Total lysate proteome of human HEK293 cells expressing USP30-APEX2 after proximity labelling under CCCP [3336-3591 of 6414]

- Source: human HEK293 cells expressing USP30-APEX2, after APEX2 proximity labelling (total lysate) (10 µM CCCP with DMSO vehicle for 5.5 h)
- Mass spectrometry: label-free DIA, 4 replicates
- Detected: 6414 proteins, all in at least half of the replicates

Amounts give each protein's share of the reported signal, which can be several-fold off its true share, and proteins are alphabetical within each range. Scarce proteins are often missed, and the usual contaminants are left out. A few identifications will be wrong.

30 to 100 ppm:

| gene | description |
| --- | --- |
| AFG2A | ATPase family gene 2 protein homolog A |
| ALG6 | Dolichyl pyrophosphate Man9GlcNAc2 alpha-1,3-glucosyltransferase |
| ARPC1B | Actin-related protein 2/3 complex subunit 1B |
| ATG4B | Cysteine protease ATG4B |
| BRD2 | Bromodomain-containing protein 2 |
| CHM | Rab proteins geranylgeranyltransferase component A 1 |
| DCAKD | Dephospho-CoA kinase domain-containing protein |
| DDX10 | Probable ATP-dependent RNA helicase DDX10 |
| DDX24 | ATP-dependent RNA helicase DDX24 |
| DDX55 | ATP-dependent RNA helicase DDX55 |
| DLGAP5 | Disks large-associated protein 5 |
| EXOC1 | Exocyst complex component 1 |
| FAIM | Fas apoptotic inhibitory molecule 1 |
| FKBP9 | Peptidyl-prolyl cis-trans isomerase FKBP9 |
| GPBP1 | Vasculin |
| H1-1 | Histone H1.1 |
| HEATR1 | HEAT repeat-containing protein 1 |
| HSPA12A | Heat shock 70 kDa protein 12A |
| IP6K1 | Inositol hexakisphosphate kinase 1 |
| L3HYPDH | Trans-3-hydroxy-L-proline dehydratase |
| LAMTOR3 | Ragulator complex protein LAMTOR3 |
| LDAH | Lipid droplet-associated hydrolase |
| MED15 | Mediator of RNA polymerase II transcription subunit 15 |
| MED23 | Mediator of RNA polymerase II transcription subunit 23 |
| MTA3 | Metastasis-associated protein MTA3 |
| MTHFS | 5-formyltetrahydrofolate cyclo-ligase |
| NOP9 | Nucleolar protein 9 |
| ORC5 | Origin recognition complex subunit 5 |
| OSBPL11 | Oxysterol-binding protein-related protein 11 |
| PCDH19 | Protocadherin-19 |
| PIK3C3 | Phosphatidylinositol 3-kinase catalytic subunit type 3 |
| PINX1 | PIN2/TERF1-interacting telomerase inhibitor 1 |
| PKN1 | Serine/threonine-protein kinase N1 |
| POLE4 | DNA polymerase epsilon subunit 4 |
| POLR2I | DNA-directed RNA polymerase II subunit RPB9 |
| POU2F1 | POU domain, class 2, transcription factor 1 |
| PPP3R1 | Calcineurin subunit B type 1 |
| RBM28 | RNA-binding protein 28 |
| RDH14 | Retinol dehydrogenase 14 |
| SCAMP1 | Secretory carrier-associated membrane protein 1 |
| SFSWAP | Splicing factor, suppressor of white-apricot homolog |
| SFXN2 | Sideroflexin-2 |
| SMPD4 | Sphingomyelin phosphodiesterase 4 |
| STX8 | Syntaxin-8 |
| TBC1D13 | TBC1 domain family member 13 |
| TIMM21 | Mitochondrial import inner membrane translocase subunit Tim21 |
| VPS11 | Vacuolar protein sorting-associated protein 11 homolog |
| VPS16 | Vacuolar protein sorting-associated protein 16 homolog |
| ZC3HC1 | Zinc finger C3HC-type protein 1 |

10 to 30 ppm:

| gene | name |
| --- | --- |
| ABCB1 | ATP-dependent translocase ABCB1 |
| ADD2 | Beta-adducin |
| ADPGK | ADP-dependent glucokinase |
| ALDH4A1 | Delta-1-pyrroline-5-carboxylate dehydrogenase, mitochondrial |
| ALG13 | UDP-N-acetylglucosamine transferase subunit ALG13 |
| AMMECR1 | Nuclear protein AMMECR1 |
| ANAPC2 | Anaphase-promoting complex subunit 2 |
| ANKRD17 | Ankyrin repeat domain-containing protein 17 |
| ANKRD52 | Serine/threonine-protein phosphatase 6 regulatory ankyrin repeat subunit C |
| ANXA3 | Annexin A3 |
| AP1S1 | AP-1 complex subunit sigma-1A |
| ARIH1 | E3 ubiquitin-protein ligase ARIH1 |
| ARL6IP4 | ADP-ribosylation factor-like protein 6-interacting protein 4 |
| ARRDC1 | Arrestin domain-containing protein 1 |
| ATG7 | Ubiquitin-like modifier-activating enzyme ATG7 |
| BAK1 | Bcl-2 homologous antagonist/killer |
| BAZ1A | Bromodomain adjacent to zinc finger domain protein 1A |
| BCOR | BCL-6 corepressor |
| BCS1L | Mitochondrial chaperone BCS1 |
| BNIP3L | BCL2/adenovirus E1B 19 kDa protein-interacting protein 3-like |
| BRPF1 | Peregrin |
| BUB1B | Mitotic checkpoint serine/threonine-protein kinase BUB1 beta |
| C1orf122 | Uncharacterized protein C1orf122 |
| CA8 | Carbonic anhydrase-related protein |
| CAMLG | Guided entry of tail-anchored proteins factor CAMLG |
| CCDC117 | Coiled-coil domain-containing protein 117 |
| CCDC50 | Coiled-coil domain-containing protein 50 |
| CCDC9 | Coiled-coil domain-containing protein 9 |
| CDC42BPB | Serine/threonine-protein kinase MRCK beta |
| CDS2 | Phosphatidate cytidylyltransferase 2 |
| CHAC2 | Glutathione-specific gamma-glutamylcyclotransferase 2 |
| CLCN7 | H(+)/Cl(-) exchange transporter 7 |
| CLP1 | Polyribonucleotide 5'-hydroxyl-kinase Clp1 |
| COG1 | Conserved oligomeric Golgi complex subunit 1 |
| COG8 | Conserved oligomeric Golgi complex subunit 8 |
| COPRS | Coordinator of PRMT5 and differentiation stimulator |
| CRYGD | Gamma-crystallin D |
| CTDNEP1 | CTD nuclear envelope phosphatase 1 |
| CTDP1 | RNA polymerase II subunit A C-terminal domain phosphatase |
| CTU1 | Cytoplasmic tRNA 2-thiolation protein 1 |
| DBT | Lipoamide acyltransferase component of branched-chain alpha-keto acid dehydrogenase complex, mitochondrial |
| DDA1 | DET1- and DDB1-associated protein 1 |
| DENND10 | DENN domain-containing protein 10 |
| DERL2 | Derlin-2 |
| DHX57 | Putative ATP-dependent RNA helicase DHX57 |
| DMAP1 | DNA methyltransferase 1-associated protein 1 |
| DNASE2 | Deoxyribonuclease-2-alpha |
| DPH1 | 2-(3-amino-3-carboxypropyl)histidine synthase subunit 1 |
| DPH2 | 2-(3-amino-3-carboxypropyl)histidine synthase subunit 2 |
| DPY19L1 | Protein C-mannosyl-transferase DPY19L1 |
| DUSP12 | Dual specificity protein phosphatase 12 |
| DYNC2H1 | Cytoplasmic dynein 2 heavy chain 1 |
| EIF4ENIF1 | Eukaryotic translation initiation factor 4E transporter |
| ELOA | Elongin-A |
| EPN1 | Epsin-1 |
| ERAL1 | GTPase Era, mitochondrial |
| EXOC8 | Exocyst complex component 8 |
| FADS1 | Acyl-CoA (8-3)-desaturase |
| FCF1 | rRNA-processing protein FCF1 homolog |
| FCHO2 | F-BAR domain only protein 2 |
| FXN | Frataxin, mitochondrial |
| GAA | Lysosomal alpha-glucosidase |
| GNE | Bifunctional UDP-N-acetylglucosamine 2-epimerase/N-acetylmannosamine kinase |
| GOLGA4 | Golgin subfamily A member 4 |
| GRIPAP1 | GRIP1-associated protein 1 |
| GTPBP6 | Putative GTP-binding protein 6 |
| HAUS6 | HAUS augmin-like complex subunit 6 |
| HIP1 | Huntingtin-interacting protein 1 |
| HMGCL | Hydroxymethylglutaryl-CoA lyase, mitochondrial |
| HNRNPLL | Heterogeneous nuclear ribonucleoprotein L-like |
| HS1BP3 | HCLS1-binding protein 3 |
| HSD17B11 | Estradiol 17-beta-dehydrogenase 11 |
| HTATIP2 | Protein HTATIP2 |
| INTS3 | Integrator complex subunit 3 |
| IQGAP2 | Ras GTPase-activating-like protein IQGAP2 |
| ITCH | E3 ubiquitin-protein ligase Itchy homolog |
| ITGA5 | Integrin alpha-5 |
| ITGA6 | Integrin alpha-6 |
| KAT6A | Histone acetyltransferase KAT6A |
| KAT7 | Histone acetyltransferase KAT7 |
| KCTD15 | BTB/POZ domain-containing protein KCTD15 |
| KIF16B | Kinesin-like protein KIF16B |
| KIF4A | Chromosome-associated kinesin KIF4A |
| KNTC1 | Kinetochore-associated protein 1 |
| LAMC1 | Laminin subunit gamma-1 |
| LPP | Lipoma-preferred partner |
| LRATD2 | Protein LRATD2 |
| LSM14B | Protein LSM14 homolog B |
| MAIP1 | m-AAA protease-interacting protein 1, mitochondrial |
| MAP3K7 | Mitogen-activated protein kinase kinase kinase 7 |
| MAP7D1 | MAP7 domain-containing protein 1 |
| MARK1 | Serine/threonine-protein kinase MARK1 |
| MBNL1 | Muscleblind-like protein 1 |
| MED1 | Mediator of RNA polymerase II transcription subunit 1 |
| METTL16 | RNA N(6)-adenosine-methyltransferase METTL16 |
| MGAT2 | Alpha-1,6-mannosyl-glycoprotein 2-beta-N-acetylglucosaminyltransferase |
| MIEF1 | Mitochondrial dynamics protein MIEF1 |
| MIOS | GATOR2 complex protein MIOS |
| MNX1 | Motor neuron and pancreas homeobox protein 1 |
| MPC2 | Mitochondrial pyruvate carrier 2 |
| MRPL2 | Large ribosomal subunit protein uL2m |
| MRPL57 | Large ribosomal subunit protein mL63 |
| MRPS12 | Small ribosomal subunit protein uS12m |
| MRTFB | Myocardin-related transcription factor B |
| MTPAP | Poly(A) RNA polymerase, mitochondrial |
| MYO1C | Unconventional myosin-Ic |
| MYO5A | Unconventional myosin-Va |
| MZT2B | Mitotic-spindle organizing protein 2B |
| NAA35 | N-alpha-acetyltransferase 35, NatC auxiliary subunit |
| NAA40 | N-alpha-acetyltransferase 40 |
| NAGA | Alpha-N-acetylgalactosaminidase |
| NDUFV3 | NADH dehydrogenase [ubiquinone] flavoprotein 3, mitochondrial |
| NEDD4L | E3 ubiquitin-protein ligase NEDD4-like |
| NEK9 | Serine/threonine-protein kinase Nek9 |
| NELFB | Negative elongation factor B |
| NELFE | Negative elongation factor E |
| NFATC2IP | NFATC2-interacting protein |
| NOL12 | Nucleolar protein 12 |
| NRBF2 | Nuclear receptor-binding factor 2 |
| NRBP1 | Nuclear receptor-binding protein |
| PATL1 | Protein PAT1 homolog 1 |
| PAWR | PRKC apoptosis WT1 regulator protein |
| PCLAF | PCNA-associated factor |
| PDPK1 | 3-phosphoinositide-dependent protein kinase 1 |
| PHF8 | Histone lysine demethylase PHF8 |
| PIR | Pirin |
| PLIN3 | Perilipin-3 |
| POLE | DNA polymerase epsilon catalytic subunit A |
| POLR3C | DNA-directed RNA polymerase III subunit RPC3 |
| POLR3F | DNA-directed RNA polymerase III subunit RPC6 |
| POP7 | Ribonuclease P protein subunit p20 |
| PPP6R3 | Serine/threonine-protein phosphatase 6 regulatory subunit 3 |
| PPT2 | Lysosomal thioesterase PPT2 |
| PRCC | Proline-rich protein PRCC |
| PRKAA2 | 5'-AMP-activated protein kinase catalytic subunit alpha-2 |
| PTGES2 | Prostaglandin E synthase 2 |
| PTGR1 | Prostaglandin reductase 1 |
| PVR | Poliovirus receptor |
| PYGM | Glycogen phosphorylase, muscle form |
| RAB11FIP1 | Rab11 family-interacting protein 1 |
| RAB24 | Ras-related protein Rab-24 |
| RABGEF1 | Rab5 GDP/GTP exchange factor |
| RBM6 | RNA-binding protein 6 |
| REEP2 | Receptor expression-enhancing protein 2 |
| RGS10 | Regulator of G-protein signaling 10 |
| RHOT1 | Mitochondrial Rho GTPase 1 |
| RNF14 | E3 ubiquitin-protein ligase RNF14 |
| RRAGC | Ras-related GTP-binding protein C |
| RUFY1 | RUN and FYVE domain-containing protein 1 |
| SAC3D1 | SAC3 domain-containing protein 1 |
| SCAMP4 | Secretory carrier-associated membrane protein 4 |
| SCCPDH | Saccharopine dehydrogenase-like oxidoreductase |
| SCYL2 | SCY1-like protein 2 |
| SEC11C | Signal peptidase complex catalytic subunit SEC11C |
| SELENOO | Protein adenylyltransferase SelO, mitochondrial |
| SHOC2 | Leucine-rich repeat protein SHOC-2 |
| SLAIN2 | SLAIN motif-containing protein 2 |
| SLC37A4 | Glucose-6-phosphate exchanger SLC37A4 |
| SMARCA2 | SWI/SNF-related matrix-associated actin-dependent regulator of chromatin subfamily A member 2 |
| SNCA | Alpha-synuclein |
| SNX4 | Sorting nexin-4 |
| SORT1 | Sortilin |
| SQLE | Squalene monooxygenase |
| SRCAP | Helicase SRCAP |
| STARD3NL | STARD3 N-terminal-like protein |
| STOM | Stomatin |
| STX4 | Syntaxin-4 |
| STXBP3 | Syntaxin-binding protein 3 |
| SUSD5 | Sushi domain-containing protein 5 |
| SUZ12 | Polycomb protein SUZ12 |
| SYNRG | Synergin gamma |
| TAF15 | TATA-binding protein-associated factor 2N |
| TAOK1 | Serine/threonine-protein kinase TAO1 |
| TASOR | Protein TASOR |
| TEX264 | Testis-expressed protein 264 |
| TFCP2 | Alpha-globin transcription factor CP2 |
| TM9SF3 | Transmembrane 9 superfamily member 3 |
| TMEM126A | Transmembrane protein 126A |
| TMEM41A | Transmembrane protein 41A |
| TMEM41B | Transmembrane protein 41B |
| TNRC6B | Trinucleotide repeat-containing gene 6B protein |
| TOE1 | Target of EGR1 protein 1 |
| TOLLIP | Toll-interacting protein |
| TPRKB | EKC/KEOPS complex subunit TPRKB |
| TPX2 | Targeting protein for Xklp2 |
| TRAFD1 | TRAF-type zinc finger domain-containing protein 1 |
| TRAPPC1 | Trafficking protein particle complex subunit 1 |
| TSEN54 | tRNA-splicing endonuclease subunit Sen54 |
| TXN2 | Thioredoxin, mitochondrial |
| TXNDC9 | Thioredoxin domain-containing protein 9 |
| UBAP2 | Ubiquitin-associated protein 2 |
| UBE2R2 | Ubiquitin-conjugating enzyme E2 R2 |
| UBE4A | Ubiquitin conjugation factor E4 A |
| UBTD2 | Ubiquitin domain-containing protein 2 |
| UTP11 | Probable U3 small nucleolar RNA-associated protein 11 |
| VIRMA | Protein virilizer homolog |
| WASHC3 | WASH complex subunit 3 |
| WDR33 | pre-mRNA 3' end processing protein WDR33 |
| WIPF2 | WAS/WASL-interacting protein family member 2 |
| WIPI2 | WD repeat domain phosphoinositide-interacting protein 2 |
| XPO6 | Exportin-6 |
| XRN1 | 5'-3' exoribonuclease 1 |
| ZC3H7B | Zinc finger CCCH domain-containing protein 7B |
| ZMYM2 | Zinc finger MYM-type protein 2 |
| ZNF771 | Zinc finger protein 771 |
| ZNF830 | Zinc finger protein 830 |
| ZWILCH | Protein zwilch homolog |